Stx1a, Syntaxin-1A, Rattus norvegicus

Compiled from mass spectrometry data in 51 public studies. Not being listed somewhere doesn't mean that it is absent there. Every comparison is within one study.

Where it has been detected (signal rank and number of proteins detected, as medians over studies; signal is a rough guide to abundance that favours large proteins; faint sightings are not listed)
• cerebral cortex: rank 68 of 3900 (1 study)
• neocortex: rank 180 of 3300 (1 study)
• nucleus accumbens: rank 250 of 5900 (2 studies, 180 to 310)
• medial amygdala: rank 240 of 4500 (1 study)
• frontal cortex: rank 300 of 5800 (2 studies, 250 to 360)
• medial prefrontal cortex: rank 300 of 4500 (1 study)
• hippocampus: rank 350 of 4200 (10 studies, middle half 290 to 540)
• brain: rank 310 of 3200 (9 studies, middle half 230 to 330)
• lateral septum: rank 340 of 3800 (1 study)
• visual cortex: rank 280 of 1900 (1 study)
• cortical neurons: rank 690 of 3300 (2 studies, 560 to 820)
• cultured neuronal cells: rank 1000 of 6300 (1 study)
• neurointermediate lobe of pituitary: rank 1200 of 7400 (2 studies, 1100 to 1200)
• cerebellum molecular layer: rank 1300 of 5100 (1 study)
• INS-1 cells: rank 1300 of 5000 (1 study)
• spinal cord: rank 1500 of 5500 (4 studies, 680 to 2300)
• INS-1 832/13 cells: rank 1100 of 3200 (1 study)
• INS-1E cells: rank 2100 of 6300 (2 studies, 1400 to 2800)
• PC12 cells: rank 1600 of 3600 (1 study)
• cerebellar white matter: rank 2300 of 4900 (1 study)

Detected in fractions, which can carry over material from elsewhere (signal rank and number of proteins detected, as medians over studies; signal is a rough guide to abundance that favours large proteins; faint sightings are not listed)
• brain, synaptic vesicles: rank 66 of 2300 (2 studies, 64 to 67)
• prefrontal cortex, synaptosomes: rank 71 of 1800 (1 study)
• frontal cortex, synaptosomes: rank 210 of 6700 (1 study)
• striatum, membranes: rank 150 of 2400 (1 study)
• cultured neurons, membranes: rank 170 of 2300 (1 study)
• prefrontal cortex, synaptosol: rank 110 of 850 (1 study)
• hippocampus, synaptoneurosomes: rank 240 of 3800 (1 study)
• prefrontal cortex, cytosol: rank 190 of 1200 (2 studies)
• hippocampus, synaptosomes: rank 470 of 2100 (1 study)
• INS-1E cells, nucleus: rank 1700 of 9300 (1 study)
• INS-1E cells, membranes: rank 2700 of 9300 (1 study)

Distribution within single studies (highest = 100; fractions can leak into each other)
• brain 100
• fractions of INS-1E cells: nucleus 100, whole 39, membranes 35, cytoplasm 3

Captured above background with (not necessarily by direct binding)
• UV crosslinking vs no UV, after pacSph labelling [streptavidin pull-downs of pacSph-labelled sphingolipid-protein complexes from Sgpl1-knockout rat Ins1E cells]: 3.2x (n=4, technical repeats)

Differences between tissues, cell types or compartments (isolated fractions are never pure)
• synaptic vesicle fraction vs synaptosome fraction [Rattus norvegicus brain]: 3.1x higher (n=3)
• brain vs liver [Rattus norvegicus]: quantified only in brain (n=3)
• cytoplasm vs total lysate [Rattus norvegicus INS-1E cells]: 15x lower (n=3)
• nucleus vs total lysate [Rattus norvegicus INS-1E cells]: 2.3x higher (n=3)
• liver vs brain [Rattus norvegicus]: quantified only in brain (n=8, technical repeats)